Proteins secreted by Leishmania amazonensis promastigotes into serum-free culture medium

Leishmania amazonensis causes cutaneous and sometimes diffuse cutaneous leishmaniasis in South America. Promastigotes were grown for six days in a chemically defined medium lacking serum and proteins. The conditioned medium, cleared of parasites by centrifugation and filtration, was concentrated and dialysed to recover excreted and secreted proteins, and these were identified by gel-band LC-MS/MS.

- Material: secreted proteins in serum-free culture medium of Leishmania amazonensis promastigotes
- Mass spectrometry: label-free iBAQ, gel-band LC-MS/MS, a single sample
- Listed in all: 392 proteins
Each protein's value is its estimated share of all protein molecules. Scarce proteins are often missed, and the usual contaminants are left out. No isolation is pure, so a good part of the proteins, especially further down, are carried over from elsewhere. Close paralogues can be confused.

D1GJ50 (Soluble promastigote surface antigen PSA-38S): 49%; P21148 (Tubulin beta chain): 4%; A4H727 (Tubulin alpha chain): 2.8%; A4ZZ66 (Cytoplasmic tryparedoxin peroxidase): 2.8%; Q9GP00 (Nucleoside diphosphate kinase): 2.4%; Pxn2 (Peroxidoxin 2): 1.9%; LMXM_31_2950 (Nucleoside diphosphate kinase): 1.9%; E9AN57 (GP63, leishmanolysin): 1.8%; gp63 (Leishmanolysin): 1.4%; A4I058 (Endoribonuclease L-PSP (Pb5), putative): 1.2%; A8I4U5 (Cytosolic tryparedoxin): 1%; Q25332 (Secreted acid phosphatase 1 (SAP1)): 0.92%.
LMXM_25_0910 (Peptidyl-prolyl cis-trans isomerase): 0.87%; E9ARD0 (Elongation factor 1-alpha): 0.85%; Q4Q7Y4 (Putative heat-shock protein hsp70): 0.84%; Q0GU43 (Trypanothione reductase): 0.74%; E9AK13 (Putative beta-fructofuranosidase): 0.69%; E9ALV8 (Putative tryparedoxin): 0.69%; A4I2J4 (Uncharacterized protein): 0.69%; LMXM_06_0120 (Peptidyl-prolyl cis-trans isomerase): 0.69%; UB-EP52 (Ubiquitin-ribosomal protein eL40 fusion protein): 0.63%; E9AN53 (GP63, leishmanolysin): 0.54%; E9BPW4 (Heat shock protein 83-1): 0.53%; META1 (Infective insect stage-specific protein): 0.47%.
SMP-1 (Putative small myristoylated protein-1): 0.43%; LMCPB (Cysteine proteinase B): 0.42%; A4HW62 (Enolase): 0.4%; E9ASW8 (Guanosine permease): 0.38%; Q4QFI3 (Histone H4): 0.36%; LMXM_20_1280 (Putative calpain-like cysteine peptidase): 0.35%; NT2 (Nucleoside transporter 2): 0.33%; A4HS26 (Putative beta-fructofuranosidase): 0.33%; LMXM_30_2000 (GP63-like protein, leishmanolysin-like protein): 0.33%; LMXM_06_1050 (Protein disulfide isomerase): 0.32%; E9B2V9 (Superoxide dismutase): 0.31%; A4I1P9 (Putative 2,4-dihydroxyhept-2-ene-1,7-dioic acid aldolase): 0.31%.
E8NHG6 (Calpain catalytic domain-containing protein): 0.31%; Q4Q5Y0 (Putative ADP-ribosylation factor): 0.27%; LMXM_26_2680 (Uncharacterized protein): 0.27%; LMXM_23_0840 (Transmembrane protein): 0.26%; E9AWS6 (Triosephosphate isomerase): 0.26%; P36889 (Adenosylhomocysteinase): 0.24%; A4I0Y8 (IgE-dependent histamine-releasing factor, putative): 0.24%; V5RIA5 (Calmodulin-like protein): 0.24%; Q9GQM5 (Cathepsin B cysteine protease): 0.24%; P48499 (Triosephosphate isomerase): 0.23%; Q95PT4 (Myo-inositol-1-phosphate synthase): 0.23%; A4ICA5 (Putative histidine secretory acid phosphatase): 0.22%.
A4H3V1 (Putative beta-fructofuranosidase): 0.21%; Q4QJ67 (Peptidyl-prolyl cis-trans isomerase): 0.18%; LMXM_26_1960 (Flagellar attachment zone protein 1 conserved domain-containing protein): 0.18%; LMJF_21_1700 (Proteasome subunit alpha type): 0.18%; A0A1E1INT5 (Actin): 0.17%; E9BU45 (14-3-3 protein-like protein): 0.17%; LMXM_34_2350 (Putative aminopeptidase P): 0.17%; A4I993 (Carboxypeptidase, putative): 0.16%; LMXM_23_1580 (Nucleoside 2-deoxyribosyltransferase): 0.15%; E9BCS9 (Transaldolase): 0.14%; LMXM_13_1210 (Nucleobase transporter): 0.14%; A7LIU4 (Pyruvate kinase): 0.14%.
A4H399 (Histone H4): 0.14%; SMP-3 (Putative small myristoylated protein-3): 0.14%; LMXM_05_0830 (S-methyl-5-thioadenosine phosphorylase): 0.14%; Q9U4E3 (ADP-ribosylation factor-like 3A): 0.13%; LMJF_24_0850 (Triosephosphate isomerase): 0.13%; LMXM_27_1730 (BAR domain-containing protein): 0.13%; A4ICW8 (Elongation factor 2): 0.13%; LMXM_28_0110 (Proteasome subunit beta type): 0.13%; A4I0S4 (Triosephosphate isomerase): 0.12%; LMJF_35_2350 (Putative aminopeptidase P): 0.12%; LMXM_30_0010 (Putative 5-methyltetrahydropteroyltriglutamate--homocyst ei nemethyltransferase): 0.12%; A4HZI9 (Proteasome subunit alpha type): 0.12%.
LMXM_04_0130 (Surface antigen-like protein): 0.12%; Q9N856 (Surface antigen-like protein): 0.12%; A4HPQ9 (Adenosylhomocysteinase): 0.11%; LMXM_10_0630 (Flagellar glycoprotein-like protein): 0.11%; E9B701 (Putative glycine cleavage system H protein): 0.11%; Q4QAI0 (Putative IgE-dependent histamine-releasing factor): 0.11%; LMXM_04_0190 (Surface antigen-like protein): 0.11%; LbrM01_V2.0740 (Probable eukaryotic initiation factor 4A): 0.1%; E9B099 (Putative heat-shock protein hsp70): 0.1%; LMXM_32_0240 (Thiol-dependent reductase 1): 0.1%; Q6S4V7 (Dihydrolipoyl dehydrogenase): 0.1%; Q4QDL6 (Histone H2B): 0.099%.
LMXM_32_2540 (Putative carboxypeptidase): 0.099%; LMJF_36_1600 (Proteasome subunit alpha type): 0.098%; LMXM_16_0760 (Transaldolase): 0.091%; A4HWS2 (Protein tyrosine phosphatase-like protein): 0.09%; LMXM_31_3310 (Dihydrolipoyl dehydrogenase): 0.089%; LMXM_04_0580 (Putative spermidine synthase): 0.088%; A4I307 (GMP phosphodiesterase delta subunit domain-containing protein): 0.087%; MIF2 (Macrophage migration inhibitory factor-like protein): 0.087%; CGC21_12120 (Cytoskeleton-associated protein CAP5.5, putative): 0.086%; A4IDG8 (Phosphomannomutase): 0.084%; LMXM_14_0130 (Nucleoside hydrolase-like protein): 0.083%; LMJF_27_0190 (Proteasome endopeptidase complex): 0.083%.
LMXM_28_2910 (Glutamate dehydrogenase): 0.082%; HSP83 (Heat shock protein 83): 0.082%; Q4QGU1 (Proteasome subunit beta type): 0.082%; LMXM_26_1570 (Putative thimet oligopeptidase (Metallo-peptidase, clan ma(E), family m3)): 0.081%; LMXM_34_3840 (Proteasome subunit beta type): 0.081%; A4IAX3 (Proteasome activator protein pa26, putative): 0.08%; KMP-11C (Kinetoplastid membrane protein 11C): 0.08%; E9BBI5 (Nucleobase transporter): 0.08%; Q4QFX2 (Putative inosine-guanine nucleoside hydrolase): 0.079%; A4H7V6 (INO1 protein): 0.078%; LMXM_19_0570 (Uncharacterized protein): 0.078%; CGC21_32100 (Thimet oligopeptidase, putative): 0.077%.
Q4Q7Y7 (Activated protein kinase c receptor): 0.077%; LBRM_11_0410 (Putative aminopeptidase): 0.077%; A0A088S198 (Heat shock protein 83): 0.077%; A4ICV5 (Proteasome beta 2 subunit, putative): 0.075%; Q3C165 (Glucose-6-phosphate isomerase): 0.075%; Q4Q1W2 (Putative short chain 3-hydroxyacyl-CoA dehydrogenase): 0.073%; A4I971 (Macrophage migration inhibitory factor-like protein): 0.072%; LMXM_03_0230 (Putative long chain fatty Acyl CoA synthetase): 0.072%; A4I8S7 (Uncharacterized protein): 0.071%; E9AST7 (Proteasome subunit beta type): 0.07%; A0A1E1IQW8 (Proteasome alpha 7 subunit, putative): 0.069%; E9B201 (Succinyl-diaminopimelate desuccinylase-like protein): 0.069%.
A4I4A3 (Cofilin-like protein): 0.066%; Q868H1 (Inhibitor of cysteine peptidases): 0.066%; LMXM_08_29_0867 (Putative guanine deaminase): 0.065%; E9AFE7 (Cystathione gamma lyase, putative): 0.064%; LMXM_08_29_2800 (Inosine/uridine-preferring nucleoside hydrolase domain-containing protein): 0.064%; LMXM_19_1160 (Uncharacterized protein): 0.064%; A4I0C2 (Acetyl-coenzyme A synthetase): 0.063%; LMXM_16_0230 (Protein tyrosine phosphatase-like protein): 0.061%; LMXM_32_0312 (Heat shock protein 83-1): 0.06%; E9B602 (Short chain dehydrogenase, putative): 0.06%; LMJF_28_2910 (Glutamate dehydrogenase): 0.059%; A4HFK0 (Putative small GTP-binding protein Rab1): 0.059%.
E9AQU9 (ADP-ribosylation factor-like, putative): 0.059%; Q4QFZ6 (Ubiquitin-conjugating enzyme-like protein): 0.054%; Q9BHF8 (C2 domain protein): 0.054%; LINJ_13_0090 (Putative carboxypeptidase): 0.053%; A4I253 (Heat shock protein 70-related protein): 0.052%; A4HMZ0 (Putative cystathione gamma lyase): 0.052%; LINJ_24_2150 (Transketolase): 0.049%; Q4QH45 (14-3-3 protein II): 0.048%; Q9GNC1 (Probable ubiquitin-conjugating enzyme e2-17 kDa): 0.048%; Q4Q349 (P25-alpha): 0.048%; A4I421 (Malate dehydrogenase): 0.047%; Q4QBH2 (Peroxidoxin): 0.047%.
O43939 (Surface protein amastin): 0.047%; P21978 (Surface membrane glycoprotein GP46/M-2): 0.047%; LMXM_36_0070 (Stress-inducible protein STI1 homolog): 0.047%; LMXM_36_0180 (Elongation factor 2): 0.047%; LMXM_13_0090 (Putative carboxypeptidase (Metallo-peptidase, clan ma(E), family 32)): 0.046%; LMXM_12_0630 (Putative alanine aminotransferase): 0.045%; A7LBL4 (Guanine deaminase, putative): 0.045%; A4HSK5 (S-methyl-5-thioadenosine phosphorylase): 0.043%; A4I1D2 (Peptidyl-prolyl cis-trans isomerase): 0.043%; LMXM_25_0720 (Eukaryotic translation initiation factor 5A): 0.042%; E9AFW0 (Proteasome subunit alpha type): 0.041%; LMXM_36_1260 (Fructose-bisphosphate aldolase): 0.04%.
E9AE96 (Nucleosome assembly protein): 0.04%; E9AZA7 (Branched-chain-amino-acid aminotransferase): 0.039%; LMXM_08_29_0510 (Cofilin-like protein): 0.039%; A7YBW7 (Protein disulfide-isomerase): 0.038%; LMXM_32_0610 (Paraflagellar rod component): 0.038%; Q4Q9B2 (Glutathione peroxidase): 0.038%; LMXM_08_0290 (Superoxide dismutase): 0.038%; LDBPK_366770 (Histidine secretory acid phosphatase, putative): 0.037%; A4I426 (Glutamate dehydrogenase): 0.037%; LMXM_32_1610 (Putative peptidase M20/M25/M40): 0.036%; LMJF_29_1310 (Putative carnitine/choline acetyltransferase): 0.036%; A4HUD9 (Mitochondrial isocitrate dehydrogenase): 0.036%.
LMXM_34_2160 (Adenine aminohydrolase): 0.034%; TRYR (Trypanothione reductase): 0.033%; E9BRE0 (Uncharacterized protein): 0.033%; Q8MPM3 (Transketolase): 0.033%; Q4Q8H1 (40S ribosomal protein S14): 0.033%; A4IE56 (Oxidoreductase, putative): 0.033%; E9AGQ5 (Putative heat shock protein): 0.032%; Q8I8E1 (Protein disulfide-isomerase): 0.032%; LMXM_08_29_1310 (Putative carnitine/choline acetyltransferase): 0.031%; Q25319 (Cathepsin B-like enzyme): 0.031%; A4ID39 (Cysteine synthase): 0.03%; E9AWR7 (Malic enzyme): 0.03%.
tdr1 (Thiol-dependent reductase 1): 0.029%; H1B/H1A (Probable proton ATPase 1B): 0.029%; E9AGR8 (p45): 0.029%; LMXM_21_1830 (Proteasome subunit alpha type): 0.028%; E9BDN2 (Aconitate hydratase): 0.027%; E9AUA1 (2,3-bisphosphoglycerate-independent phosphoglycerate mutase): 0.027%; Q4QHC3 (Putative small GTP-binding protein Rab11): 0.027%; LMJF_23_1480 (Putative alanine racemase): 0.026%; LMJF_18_1640 (Paraflagellar rod component): 0.026%; LMXM_27_0670 (Putative amino acid permease): 0.025%; Q4Q424 (Peptidyl-prolyl cis-trans isomerase): 0.024%; LMXM_18_0620 (Putative 60S ribosomal protein L10a): 0.024%.
LMXM_32_2270 (Uncharacterized protein): 0.024%; A4H515 (Uncharacterized protein): 0.024%; A4I3R9 (Putative zinc transporter): 0.024%; E9AGF0 (Alanine aminotransferase): 0.024%; A4I6Z4 (Prostaglandin f2-alpha synthase): 0.024%; LMXM_16_1130 (Tyrosyl or methionyl-tRNA synthetase-like protein): 0.023%; A4HSL8 (Dipeptidyl-peptidase III, putative): 0.023%; LMJF_34_4340 (Proteasome subunit beta type): 0.022%; LMXM_05_0960 (Putative dipeptidyl-peptidase III (Metallo-peptidase, clan m-, family m49)): 0.022%; LMXM_12_1130 (NADH:flavin oxidoreductase/NADH oxidase,putative): 0.022%; LMXM_36_5910 (Acireductone synthase): 0.022%; CGC21_17635 (GDP-mannose pyrophosphorylase): 0.022%.
A4HYX1 (Calpain-like cysteine peptidase, putative): 0.021%; Q4Q140 (Putative 40S ribosomal protein S27-1): 0.021%; Q4Q1Y2 (Putative 40S ribosomal protein S18): 0.021%; A4HX05 (Stealth protein CR3 conserved region 3 domain-containing protein): 0.021%; LINJ_26_2290 (Putative nitrilase): 0.02%; LMJF_27_0420 (Ribokinase): 0.02%; LMXM_02_0550 (Uncharacterized protein): 0.02%; A0A1E1J180 (Aspartyl aminopeptidase,putative,metallo-peptidase, Clan MH, Family M20): 0.02%; LMAJ006828 (Oxygen-dependent coproporphyrinogen-III oxidase): 0.02%; Q9NED4 (Putative ubiquitin-conjugating enzyme e2): 0.02%; LMXM_22_0730 (Uncharacterized protein): 0.019%; E9ARK6 (Citrate synthase): 0.019%.
A2CIQ7 (Fumarate hydratase): 0.018%; LMJF_15_1450 (Proliferating cell nuclear antigen): 0.018%; Q9BLW4 (GDP-mannose pyrophosphorylase): 0.017%; CGC21_32995 (Carboxypeptidase, putative): 0.017%; LMXM_28_2660 (MsrB domain-containing protein): 0.017%; A4HIL9 (Paraflagellar rod component): 0.017%; Q4Q557 (CSN8/PSMD8/EIF3K domain-containing protein): 0.017%; A4I8P2 (Thiol-dependent reductase 1): 0.017%; Q9NHE1 (Casein kinase 1 isoform 2): 0.016%; FPPS (Farnesyl pyrophosphate synthase): 0.016%; Q4Q9A5 (Putative 40S ribosomal protein S16): 0.016%; E9ACQ0 (Surface antigen-like protein): 0.016%.
LMXM_23_0270 (Pteridine reductase 1): 0.016%; LMXM_12_0530 (Glucose-6-phosphate isomerase): 0.016%; E9B3W9 (Cysteine conjugate beta-lyase,aminotransferase-like protein): 0.015%; Q4Q6Z5 (Glyceraldehyde-3-phosphate dehydrogenase): 0.015%; Q4QAA9 (Putative 60S ribosomal protein L12): 0.015%; A4HUL2 (Nucleoside phosphorylase-like protein): 0.015%; Q4Q8K1 (Serine/threonine-protein phosphatase): 0.015%; E9BTY1 (Membrane-bound acid phosphatase 2, putative): 0.014%; Q4QHC9 (Putative nuclear transport factor 2): 0.014%; C9EF60 (Oligopeptidase B): 0.014%; E9B1P3 (Sodium stibogluconate resistance protein,putative): 0.014%; E9BSX3 (CS domain family protein): 0.014%.
A4HVX3 (Proteasome subunit alpha type): 0.014%; Q4QIY1 (Putative cell cycle associated protein MOB1): 0.013%; LMXM_02_0740 (Putative peptidyl dipeptidase): 0.013%; Q4Q8H2 (Uncharacterized protein): 0.013%; E9B9M3 (Vesicle-associated membrane protein, putative): 0.013%; A4I7Q0 (PTBP1-like RNA recognition motif 2 domain-containing protein): 0.013%; E9BJW8 (Eukaryotic translation initiation factor 3 subunit E): 0.013%; A4I5C0 (Adenosine kinase, putative): 0.013%; A4HFS1 (Snf7-like protein): 0.012%; Q4Q3K2 (Ascorbate peroxidase): 0.012%; E9AE09 (Nodulin-like domain-containing protein): 0.012%; E9BG91 (Ubiquitin-activating enzyme e1, putative): 0.012%.
Q18L52 (Phosphogluconate dehydrogenase): 0.012%; E9B6Q7 (60S ribosomal protein L23, putative): 0.011%; A4I6P8 (Vacuolar-type proton translocating pyrophosphatase 1, putative): 0.011%; Q4Q413 (Macrophage migration inhibitory factor-like protein): 0.011%; Q963A7 (Co-chaperonin CPN10): 0.011%; A4H6Z3 (Putative NADH:flavin oxidoreductase/NADH oxidase): 0.011%; A4I574 (Aspartyl-tRNA synthetase, putative): 0.01%; E9B8P8 (Glutamine synthetase, putative): 0.01%; E9BP29 (Cystathionine beta-lyase, putative): 0.0099%; E9AXW8 (Serine/threonine-protein kinase, putative): 0.0098%; LMJF_16_0540 (Putative aspartate carbamoyltransferase): 0.0097%; LMXM_36_6750 (Putative prolyl oligopeptidase): 0.0097%.
LMXM_18_1370 (Putative heat shock protein): 0.0096%; P42865 (Probable quinone oxidoreductase): 0.0095%; E9AKN1 (Guanine nucleotide-binding protein subunit beta-like protein): 0.0095%; E9BD51 (Cystathionine beta-synthase): 0.0093%; B8Y658 (C-1-tetrahydrofolate synthase, cytoplasmic, putative): 0.0092%; NT1.1/NT1.2 (Nucleoside transporter 1.1): 0.0092%; E9ADN3 (STI1 domain-containing protein): 0.0091%; E9AG92 (Uncharacterized protein): 0.009%; Q4Q956 (Prefoldin subunit 3): 0.0088%; LMJF_31_1070 (Biotin/lipoate protein ligase-like protein): 0.0087%; E9AM64 (Uncharacterized protein): 0.0086%; Q4QDX9 (Putative 60S ribosomal protein L10a): 0.0086%.
E9ACW0 (Putative heat shock protein DNAJ): 0.0085%; A4IDH5 (Chaperonin HSP60, mitochondrial): 0.0085%; Q4QII4 (Peptidyl-prolyl cis-trans isomerase): 0.0083%; E9ALJ3 (Enoyl-CoA hydratase/isomerase-like protein): 0.0083%; E9AMT5 (Metal-dependent protein hydrolase): 0.0081%; A4HWA1 (Uncharacterized protein): 0.0079%; LMXM_29_0660 (PDZ domain-containing protein): 0.0078%; A4HCM4 (GDPMP protein): 0.0078%; LMJF_18_1380 (Putative pyruvate dehydrogenase E1 component alpha subunit): 0.0078%; A4I1F4 (Aldehyde dehydrogenase, mitochondrial): 0.0076%; asat (Aspartate aminotransferase): 0.0076%; LinJ18.0690 (Probable citrate synthase, mitochondrial): 0.0075%.
Q53HX3 (Acetyltransferase-like protein): 0.0075%; Q4Q9V1 (GTP-binding nuclear protein): 0.007%; LMXM_30_3090 (Putative peptidase): 0.007%; E9AHJ2 (Putative paraflagellar rod protein 1D): 0.007%; A4H746 (40S ribosomal protein S12): 0.0064%; Q4QEZ5 (Protein tyrosine phosphatase-likie protein): 0.0063%; E9AMS8 (Oligopeptidase B): 0.0062%; H9D0Z4 (Aspartate carbamoyltransferase): 0.0062%; Q4QF32 (Putative ribosomal protein S6): 0.0062%; LMXM_34_4840 (Transmembrane protein): 0.006%; A4I1Z8 (Protein disulfide isomerase, putative): 0.006%; LMXM_17_0735 (Ysine decarboxylase-like protein): 0.0059%.
A4IAL6 (Proteasome subunit beta type): 0.0057%; E9ARD7 (Receptor-type adenylate cyclase a): 0.0057%; Q4Q2N9 (Cytochrome b5 heme-binding domain-containing protein): 0.0055%; E9B690 (Vesicle-associated membrane protein, putative): 0.0054%; LmjF18.0680 (Probable citrate synthase, mitochondrial): 0.0054%; E8NHS7 (WGS CADB00000000 data, contig 99): 0.0054%; A4I4S5 (Rab GDP dissociation inhibitor): 0.0053%; LMXM_08_29_1500 (Nodulin-like domain-containing protein): 0.0052%; Q4QGW3 (Putative 40S ribosomal protein S15A): 0.005%; E9AJD9 (Long chain fatty acid CoA ligase, putative): 0.0048%; A4HXQ3 (Protein kinase, putative): 0.0047%; LMJF_35_0640 (Beta-fructofuranosidase-like protein): 0.0047%.
Q4Q8E6 (Glucose-regulated protein 78): 0.0046%; A4HHL6 (Rab GDP dissociation inhibitor): 0.0044%; Q4QAT9 (Ubiquitin carboxyl-terminal hydrolase): 0.0044%; LMXM_01_0480 (Beta eliminating lyase,putative): 0.0043%; LMJF_36_6750 (Putative prolyl oligopeptidase): 0.0042%; A4HCT2 (Kinesin-like protein): 0.0042%; A4I594 (Uncharacterized protein): 0.0041%; E9ALE1 (RRM domain-containing protein): 0.0041%; A0A1E1IRU1 (Uncharacterized protein): 0.0039%; E9AW29 (Putative argininosuccinate synthase): 0.0038%; E9AJB3 (Thioredoxin): 0.0038%; LMXM_08_29_2200 (Putative GTP-binding protein): 0.0037%.
E9AHS8 (Serine/threonine-protein phosphatase): 0.0037%; A4HKH0 (Superoxide dismutase): 0.0037%; A4HVQ1 (40S ribosomal protein S4): 0.0037%; RPL30 (Large ribosomal subunit protein eL30): 0.0036%; A4HYI1 (Peptidylprolyl isomerase): 0.0036%; E9BK68 (Carbonic anhydrase-like protein): 0.0036%; A4H5S5 (Elongation factor-1 gamma): 0.0035%; E9BL28 (GTP-binding protein, putative): 0.0035%; E9BIK7 (Hypothetical_protein_conserved): 0.0035%; Q4Q2H7 (Putative vacuolar ATP synthase catalytic subunit A): 0.0033%; E9B3B0 (Putative chaperonin alpha subunit): 0.0032%; Q4QCF1 (Phosphoglucomutase): 0.0032%.
A4HYS3 (Vesicle-fusing ATPase, putative): 0.0031%; Q25327 (Membrane-bound acid phosphatase): 0.0031%; A4HHM9 (Ubiquitinyl hydrolase 1): 0.0028%; Q4Q063 (Putative T-complex protein 1, theta subunit): 0.0027%; A4HHP9 (VPS4 protein): 0.0026%; LMXM_19_0260 (Kinesin-like protein): 0.0026%; LMXM_04_0550 (Uncharacterized protein): 0.0026%; CGC21_28665 (Aminopeptidase, putative): 0.0025%; E9BDK9 (Uncharacterized protein): 0.0025%; Q4KXL2 (Dipeptidylcarboxypeptidase): 0.0024%; E9ACB2 (Putative proteasome regulatory non-ATPase subunit 6): 0.0024%; LaMDR1 (LAMDR1): 0.0024%.
Q4QEP9 (Putative delta-coat protein): 0.0023%; A4H7K5 (Nuclear migration protein nudC): 0.0022%; LMXM_21_1566 (TRAF3-interacting protein 1): 0.0021%; A4HI73 (Putative small nuclear ribonucleoprotein polypeptide e): 0.0021%; A4HPA8 (Putative dipeptidyl-peptidase 8-like serine peptidase): 0.002%; Q4Q893 (Putative proteasome regulatory non-ATP-ase subunit 2): 0.0019%; LMXM_34_0640 (Beta-fructofuranosidase-like protein): 0.0018%; E9ARQ2 (RING-type domain-containing protein): 0.0017%; E9API9 (Putative dynein heavy chain): 0.0017%; E9AK98 (Putative RNA-binding protein): 0.0017%; O61136 (Calcium motive P-type ATPase): 0.0016%; A4I2T4 (Arginyl-tRNA synthetase, putative): 0.0016%.
A4HUE7 (Folate/biopterin transporter, putative): 0.0016%; LMXM_30_0720 (Nodulin-like domain-containing protein): 0.0015%; Q4QEL9 (Putative kinesin): 0.0015%; E9ADL4 (Proteasome regulatory non-ATPase subunit, putative): 0.0014%; LMXM_24_0140 (Ankyrin/TPR repeat protein): 0.0014%; E9B7W6 (Elongation initiation factor 2 alpha subunit, putative): 0.0013%; LMXM_08_29_2050 (Uncharacterized protein): 0.0012%; Q4Q3L7 (Small nuclear ribonucleoprotein SmD2): 0.0012%; Q4JHN0 (Stress-induced protein 1): 0.0012%; ALDH2 (Aldehyde dehydrogenase, mitochondrial): 0.0011%; LMJF_36_2420 (Serine peptidase, Clan SC, Family S9B): 0.0011%; E9BAB2 (Uncharacterized protein): 0.00099%.
LMXM_26_1950 (Putative mitotubule-associated protein Gb4): 0.00094%; E9BE21 (Kinesin-like protein): 0.00075%; LMJF_22_1540 (Alanine--tRNA ligase): 0.00066%; Q4QEJ8 (Uncharacterized protein): 0.00061%; LMJF_34_0460 (Uncharacterized protein): 0.0006%; A4I4I1 (Uncharacterized protein): 0.00057%; E9AYF2 (Protein kinase domain-containing protein): 0.00056%; A4HPF0 (Phytochelatin synthase): 0.00055%; E9APV8 (Putative kinesin K39): 0.00054%; E9ADV2 (5-histidylcysteine sulfoxide synthase): 0.00053%; E9AXX5 (PH domain-containing protein): 0.00049%; E9ASQ6 (Transitional endoplasmic reticulum ATPase, putative): 0.00047%.
Q4QIK4 (Uncharacterized protein): 0.00046%; LMJF_26_1570 (Putative thimet oligopeptidase): 0.00046%; LMJF_26_1950 (Putative mitotubule-associated protein Gb4): 0.00045%; E9BE28 (Intraflagellar transport protein component, putative): 0.00041%; E9B258 (TerD domain-containing protein): 0.00031%; E9B3J9 (Uncharacterized protein): 0.00015%; E9BFB4 (Kinesin, putative): 0.00015%; E9BTM9 (Clathrin heavy chain): 0.00013%.

The soluble promastigote surface antigen PSA-38S dominates this secretome, far ahead of every other protein. Several GP63 leishmanolysin entries, secreted acid phosphatase SAP1, cysteine proteinase B and beta-fructofuranosidases are also prominent, as are antioxidant enzymes of the trypanothione system such as tryparedoxin peroxidase, tryparedoxin and trypanothione reductase. Some names come from entries of the closely related L. mexicana.